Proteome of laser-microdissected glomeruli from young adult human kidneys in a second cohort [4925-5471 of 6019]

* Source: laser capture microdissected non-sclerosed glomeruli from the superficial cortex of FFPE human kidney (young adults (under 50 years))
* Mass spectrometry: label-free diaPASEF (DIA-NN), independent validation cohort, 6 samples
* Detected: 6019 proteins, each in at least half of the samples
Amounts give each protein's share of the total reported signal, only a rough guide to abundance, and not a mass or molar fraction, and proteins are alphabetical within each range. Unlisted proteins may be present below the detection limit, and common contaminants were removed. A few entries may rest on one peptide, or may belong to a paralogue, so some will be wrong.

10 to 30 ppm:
ABCB8 [Q9NUT2]; ACE2 [Q9BYF1]; ACTR8 [Q9H981]; ADA [P00813]; ADAM9 [Q13443]; ADCY6 [O43306]; AFTPH [Q6ULP2]; AGO3 [Q9H9G7]; AGPAT5 [Q9NUQ2]; AK5 [Q9Y6K8]; AKAP13 [Q12802]; AMDHD1 [Q96NU7]; AMPD3 [Q01432]; ANAPC2 [Q9UJX6]; ANKMY2 [Q8IV38]; ANKRD13D [Q6ZTN6]; ANKS4B [Q8N8V4]; ANTXR1 [Q9H6X2]; AP1G2 [O75843]; AP5Z1 [O43299]; APOBEC3F [Q8IUX4]; APOL3 [O95236]; APOM [O95445]; ARHGAP4 [P98171]; ARHGAP42 [A6NI28]; ARMC6 [Q6NXE6]; ARNT [P27540].
AS3MT [Q9HBK9]; ATP6AP1 [Q15904]; BAG4 [O95429]; BBS2 [Q9BXC9]; BID [P55957]; BMPR2 [Q13873]; BOD1L1 [Q8NFC6]; BPTF [Q12830]; BTN3A2 [P78410]; C15orf40 [Q8WUR7]; C5orf24 [Q7Z6I8]; C9orf40 [Q8IXQ3]; C9orf78 [Q9NZ63]; CADM1 [Q9BY67]; CALCOCO2 [Q13137]; CAMK1D [Q8IU85]; CASP10 [Q92851]; CASP6 [P55212]; CBX1 [P83916]; CCDC127 [Q96BQ5]; CCM2 [Q9BSQ5]; CCN5 [O76076]; CD200 [P41217]; CDC42EP2 [O14613]; CDK16 [Q00536]; CDK18 [Q07002]; CDKN2AIPNL [Q96HQ2].
CENPB [P07199]; CEP170 [Q5SW79]; CFAP91 [Q7Z4T9]; CFHR4 [Q92496]; CGN [Q9P2M7]; CHAMP1 [Q96JM3]; CHCHD4 [Q8N4Q1]; CHCHD6 [Q9BRQ6]; CHMP4C [Q96CF2]; CHST14 [Q8NCH0]; CIAO1 [O76071]; CLCN7 [P51798]; CLDND1 [Q9NY35]; CLN5 [O75503]; CNOT11 [Q9UKZ1]; CNOT7 [Q9UIV1]; COBL [O75128]; COG1 [Q8WTW3]; COLEC11 [Q9BWP8]; COPZ2 [Q9P299]; COX17 [Q14061]; COX7A2L [O14548]; COX7C [P15954]; CRLF3 [Q8IUI8]; CRTC1 [Q6UUV9]; CSTF1 [Q05048]; CTSH [P09668].
CXorf38 [Q8TB03]; CYB561D2 [O14569]; DAAM1 [Q9Y4D1]; DCDC2 [Q9UHG0]; DDA1 [Q9BW61]; DENND4B [O75064]; DGKQ [P52824]; DLC1 [Q96QB1]; DMBT1 [Q9UGM3]; DNAAF5 [Q86Y56]; DNAJB12 [Q9NXW2]; DNAJB9 [Q9UBS3]; DNLZ [Q5SXM8]; DOHH [Q9BU89]; DPP9 [Q86TI2]; DPY19L1 [Q2PZI1]; DYNLT1 [P63172]; EBNA1BP2 [Q99848]; ECE1 [P42892]; EHBP1 [Q8NDI1]; EIF2D [P41214]; EIF4EBP2 [Q13542]; ELN [P15502]; ELOA [Q14241]; ELOVL1 [Q9BW60]; ELP2 [Q6IA86]; ENO3 [P13929].
ENPP6 [Q6UWR7]; EXOSC10 [Q01780]; EXOSC5 [Q9NQT4]; F11 [P03951]; F3 [P13726]; FASTKD5 [Q7L8L6]; FBXO21 [O94952]; FCHSD1 [Q86WN1]; FCHSD2 [O94868]; FCN2 [Q15485]; FHL5 [Q5TD97]; FIG4 [Q92562]; FMO4 [P31512]; FNBP4 [Q8N3X1]; FRAS1 [Q86XX4]; FRZB [Q92765]; FUCA2 [Q9BTY2]; GALNS [P34059]; GALNT1 [Q10472]; GAN [Q9H2C0]; GAS6 [Q14393]; GCAT [O75600]; GCC1 [Q96CN9]; GET4 [Q7L5D6]; GJA1 [P17302]; GMPR [P36959]; GNA12 [Q03113].
GOLGA1 [Q92805]; GPALPP1 [Q8IXQ4]; GPAT3 [Q53EU6]; GPC1 [P35052]; GPN2 [Q9H9Y4]; GPNMB [Q14956]; GPR107 [Q5VW38]; GRAMD4 [Q6IC98]; GRSF1 [Q12849]; GRWD1 [Q9BQ67]; HAT1 [O14929]; HAUS6 [Q7Z4H7]; HDAC4 [P56524]; HDHD5 [Q9BXW7]; HEATR5B [Q9P2D3]; HEG1 [Q9ULI3]; HEPACAM2 [A8MVW5]; HIF1AN [Q9NWT6]; HIRIP3 [Q9BW71]; HKDC1 [Q2TB90]; HMBS [P08397]; IGKV1-37 [A0A075B6S9]; IGLV7-46 [A0A075B6I9]; IMP3 [Q9NV31]; IMPDH1 [P20839]; INTS8 [Q75QN2]; IRS2 [Q9Y4H2].
ISCA1 [Q9BUE6]; ISCU [Q9H1K1]; JAGN1 [Q8N5M9]; JMY [Q8N9B5]; KBTBD2 [Q8IY47]; KDM1A [O60341]; KDM2A [Q9Y2K7]; KHDC4 [Q7Z7F0]; KIAA0319L [Q8IZA0]; LAMA1 [P25391]; LARP4B [Q92615]; LCAT [P04180]; LEO1 [Q8WVC0]; LGMN [Q99538]; LIMS3 [P0CW19]; LIPA [P38571]; LSP1 [P33241]; LUC7L [Q9NQ29]; LY75 [O60449]; LZTS2 [Q9BRK4]; MAEA [Q7L5Y9]; MAFG [O15525]; MAMDC2 [Q7Z304]; MAP3K11 [Q16584]; MAP3K20 [Q9NYL2]; MAP3K5 [Q99683]; MAP4K2 [Q12851].
MAP4K5 [Q9Y4K4]; MAPK11 [Q15759]; MAPK7 [Q13164]; MARS2 [Q96GW9]; MAST3 [O60307]; MBD1 [Q9UIS9]; MCAT [Q8IVS2]; MCEE [Q96PE7]; MCUR1 [Q96AQ8]; MEAK7 [Q6P9B6]; MECOM [Q03112]; MED21 [Q13503]; MEF2C [Q06413]; MEGF9 [Q9H1U4]; METTL13 [Q8N6R0]; MIB1 [Q86YT6]; MIEF1 [L0R8F8]; MIF4GD [A9UHW6]; MINDY3 [Q9H8M7]; MISP3 [Q96FF7]; MLF2 [Q15773]; MLLT1 [Q03111]; MMP14 [P50281]; MNAT1 [P51948]; MOB4 [Q9Y3A3]; MOV10 [Q9HCE1]; MRAS [O14807].
MRPL2 [Q5T653]; MRPL20 [Q9BYC9]; MRPL28 [Q13084]; MRPL45 [Q9BRJ2]; MRPL57 [Q9BQC6]; MRPS12 [O15235]; MRPS2 [Q9Y399]; MSH6 [P52701]; MT-CO3 [P00414]; MT-ND2 [P03891]; MTHFD2 [P13995]; MTX3 [Q5HYI7]; MXRA7 [P84157]; MYO5A [Q9Y4I1]; MYO9B [Q13459]; MYOZ1 [Q9NP98]; NBAS [A2RRP1]; NCOR1 [O75376]; NDUFAF7 [Q7L592]; NDUFB6 [O95139]; NECTIN1 [Q15223]; NEDD1 [Q8NHV4]; NFIX [Q14938]; NHP2 [Q9NX24]; NINL [Q9Y2I6]; NOC2L [Q9Y3T9]; NOC3L [Q8WTT2].
NOP9 [Q86U38]; NR2C2AP [Q86WQ0]; NUDT10 [Q8NFP7]; NUP85 [Q9BW27]; OGA [O60502]; OLFML1 [Q6UWY5]; OXR1 [Q8N573]; P3H1 [Q32P28]; PAF1 [Q8N7H5]; PARP14 [Q460N5]; PBRM1 [Q86U86]; PCTP [Q9UKL6]; PEX19 [P40855]; PHC3 [Q8NDX5]; PIP4P1 [Q86T03]; PKD2 [Q13563]; PLAC9 [Q5JTB6]; PLCL2 [Q9UPR0]; PLEK [P08567]; PLEKHA7 [Q6IQ23]; PLEKHM2 [Q8IWE5]; PLS1 [Q14651]; PLVAP [Q9BX97]; PLXNA2 [O75051]; PNPLA8 [Q9NP80]; POLI [Q9UNA4]; POLR2I [P36954].
POP4 [O95707]; POP7 [O75817]; PPIL3 [Q9H2H8]; PPP1R10 [Q96QC0]; PPP1R12B [O60237]; PPP1R13B [Q96KQ4]; PPP2CA [P67775]; PPP4R2 [Q9NY27]; PPP4R3A [Q6IN85]; PRKCH [P24723]; PRKD2 [Q9BZL6]; PRPF39 [Q86UA1]; PTAR1 [Q7Z6K3]; PTPRB [P23467]; PTPRJ [Q12913]; PTPRS [Q13332]; PWP1 [Q13610]; PXDC1 [Q5TGL8]; QTRT2 [Q9H974]; RAB11FIP3 [O75154]; RAB29 [O14966]; RAB3D [O95716]; RABAC1 [Q9UI14]; RABL3 [Q5HYI8]; RAF1 [P04049]; RAPGEF1 [Q13905]; RB1 [P06400].
RCC1L [Q96I51]; RETSAT [Q6NUM9]; RHBDF1 [Q96CC6]; RMDN2 [Q96LZ7]; RNASE4 [P34096]; ROBO4 [Q8WZ75]; RPAP3 [Q9H6T3]; RPL37A [P61513]; RPS15 [P62841]; RPS19BP1 [Q86WX3]; RPS26 [P62854]; RTKN [Q9BST9]; RWDD4 [Q6NW29]; S100A12 [P80511]; SCAF11 [Q99590]; SDHC [Q99643]; SEMA4B [Q9NPR2]; SENP3 [Q9H4L4]; SERPINA7 [P05543]; SH3PXD2B [A1X283]; SHROOM1 [Q2M3G4]; SIPA1L2 [Q9P2F8]; SLC20A2 [Q08357]; SLC22A11 [Q9NSA0]; SLC2A12 [Q8TD20]; SLC36A2 [Q495M3]; SLC38A10 [Q9HBR0].
SLC39A10 [Q9ULF5]; SLC39A14 [Q15043]; SLC39A7 [Q92504]; SLC5A10 [A0PJK1]; SLC5A9 [Q2M3M2]; SLIT3 [O75094]; SLU7 [O95391]; SMAP [O00193]; SMG8 [Q8ND04]; SMOC1 [Q9H4F8]; SNRNP27 [Q8WVK2]; SNX14 [Q9Y5W7]; SPARCL1 [Q14515]; SPAST [Q9UBP0]; SPG7 [Q9UQ90]; SPOCK2 [Q92563]; SPRED1 [Q7Z699]; SPRY4 [Q9C004]; SRRM1 [Q8IYB3]; ST6GAL1 [P15907]; STAM [Q92783]; STK38L [Q9Y2H1]; SUDS3 [Q9H7L9]; SUMF1 [Q8NBK3]; SYNJ2 [O15056]; TAB2 [Q9NYJ8]; TADA2B [Q86TJ2].
TAF4 [O00268]; TAF6 [P49848]; TBC1D10B [Q4KMP7]; TBCK [Q8TEA7]; TDP2 [O95551]; THBD [P07204]; THOC1 [Q96FV9]; THOC6 [Q86W42]; THUMPD3 [Q9BV44]; TIA1 [P31483]; TIMM23 [O14925]; TMED1 [Q13445]; TMEM106B [Q9NUM4]; TMEM231 [Q9H6L2]; TNFSF10 [P50591]; TOR1AIP2 [Q8NFQ8]; TPRG1L [Q5T0D9]; TPSB2 [P20231]; TRAF2 [Q12933]; TRIM26 [Q12899]; TRIP4 [Q15650]; TRRAP [Q9Y4A5]; TSC22D2 [O75157]; TSPAN14 [Q8NG11]; TTC19 [Q6DKK2]; TXN2 [Q99757]; UBAC2 [Q8NBM4].
UBE2J1 [Q9Y385]; UGGT2 [Q9NYU1]; UPF3B [Q9BZI7]; UQCC2 [Q9BRT2]; USH1C [Q9Y6N9]; USP24 [Q9UPU5]; UVRAG [Q9P2Y5]; VKORC1L1 [Q8N0U8]; VRK2 [Q86Y07]; WWC3 [Q9ULE0]; XPO4 [Q9C0E2]; YIPF5 [Q969M3]; ZBTB8OS [Q8IWT0]; ZC3H18 [Q86VM9]; ZFAND1 [Q8TCF1]; ZFP36L1 [Q07352]; ZFPL1 [O95159]; ZNF503 [Q96F45]; ZNF787 [Q6DD87]; ZNG1B [Q8IUF1]; ZNRF2 [Q8NHG8]; ZW10 [O43264].

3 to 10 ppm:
ABCC4 [O15439]; ABCC6 [O95255]; ADD2 [P35612]; AFG2A [Q8NB90]; ALKBH7 [Q9BT30]; ALS2 [Q96Q42]; ARID2 [Q68CP9]; ATP6V0A4 [Q9HBG4]; ATP9A [O75110]; ATP9B [O43861]; BICD1 [Q96G01]; BRAT1 [Q6PJG6]; C11orf96 [Q7Z7L8]; C1RL [Q9NZP8]; CAMKK2 [Q96RR4]; CCDC91 [Q7Z6B0]; CEP43 [O95684]; CHD2 [O14647]; CHM [P24386]; CIZ1 [Q9ULV3]; COQ7 [Q99807]; COX19 [Q49B96].
CRTC2 [Q53ET0]; CTSF [Q9UBX1]; CYP4X1 [Q8N118]; DCUN1D3 [Q8IWE4]; DDX47 [Q9H0S4]; DMKN [Q6E0U4]; DNMT1 [P26358]; EBF2 [Q9HAK2]; EHMT1 [Q9H9B1]; ERGIC3 [Q9Y282]; F10 [P00742]; FAM169A [Q9Y6X4]; FCGR3A [P08637]; FMNL1 [O95466]; FMO3 [P31513]; GDAP1 [Q8TB36]; GFER [P55789]; GMEB2 [Q9UKD1]; GON7 [Q9BXV9]; GPATCH8 [Q9UKJ3]; GSDME [O60443]; GXYLT1 [Q4G148].
H1-1 [Q02539]; IGHMBP2 [P38935]; IL36G [Q9NZH8]; INPP5A [Q14642]; INTS1 [Q8N201]; ITM2C [Q9NQX7]; KATNAL1 [Q9BW62]; KCNAB2 [Q13303]; KRIT1 [O00522]; KYNU [Q16719]; LENG9 [Q96B70]; LETMD1 [Q6P1Q0]; LOXL3 [P58215]; LPL [P06858]; LTBP2 [Q14767]; LYRM4 [Q9HD34]; LZTR1 [Q8N653]; MAN1A2 [O60476]; MANBA [O00462]; METRNL [Q641Q3]; MOCS1 [Q9NZB8]; MRPL40 [Q9NQ50].
MRPS14 [O60783]; MTG1 [Q9BT17]; MTHFD1L [Q6UB35]; NAA16 [Q6N069]; NCF4 [Q15080]; NCOA7 [Q8NI08]; NCOR2 [Q9Y618]; NEGR1 [Q7Z3B1]; NELFCD [Q8IXH7]; NHS [Q6T4R5]; NMRAL1 [Q9HBL8]; NOTCH1 [P46531]; OMA1 [Q96E52]; OSBPL11 [Q9BXB4]; OSBPL2 [Q9H1P3]; PCDH12 [Q9NPG4]; PCID2 [Q5JVF3]; PDE1B [Q01064]; PEAR1 [Q5VY43]; PIP5K1A [Q99755]; PLAAT3 [P53816]; PLEKHH2 [Q8IVE3].
PPIL2 [Q13356]; PRPF38B [Q5VTL8]; PSMG2 [Q969U7]; PTPN21 [Q16825]; PTPRK [Q15262]; PTRH2 [Q9Y3E5]; PUM2 [Q8TB72]; RBP7 [Q96R05]; RELB [Q01201]; RETREG2 [Q8NC44]; RFTN2 [Q52LD8]; RICTOR [Q6R327]; RIMOC1 [A6NDU8]; RIOX2 [Q8IUF8]; RNF25 [Q96BH1]; RRP1B [Q14684]; RSF1 [Q96T23]; S100A14 [Q9HCY8]; SAMD11 [Q96NU1]; SAMD9L [Q8IVG5]; SCAF1 [Q9H7N4]; SDF2L1 [Q9HCN8].
SEMA3G [Q9NS98]; SEPTIN6 [Q14141]; SGK3 [Q96BR1]; SH3BP4 [Q9P0V3]; SLC25A22 [Q9H936]; SNX21 [Q969T3]; SNX24 [Q9Y343]; STAU2 [Q9NUL3]; STX18 [Q9P2W9]; SUGP1 [Q8IWZ8]; SZRD1 [Q7Z422]; TAB3 [Q8N5C8]; TBX3 [O15119]; TFB1M [Q8WVM0]; THBS4 [P35443]; TMCO3 [Q6UWJ1]; TMEM120A [Q9BXJ8]; TMEM134 [Q9H6X4]; TMT1B [Q6UX53]; TOP3B [O95985]; TRAPPC13 [A5PLN9]; TRUB1 [Q8WWH5].
TTC21B [Q7Z4L5]; TUBB4A [P04350]; TUBGCP4 [Q9UGJ1]; UBE2G2 [P60604]; UBR2 [Q8IWV8]; UGT3A1 [Q6NUS8]; VPS13D [Q5THJ4]; VTA1 [Q9NP79]; WASF3 [Q9UPY6]; WDR59 [Q6PJI9]; WLS [Q5T9L3]; WWP1 [Q9H0M0]; YOD1 [Q5VVQ6]; ZFAND2B [Q8WV99]; ZNRD2 [O60232].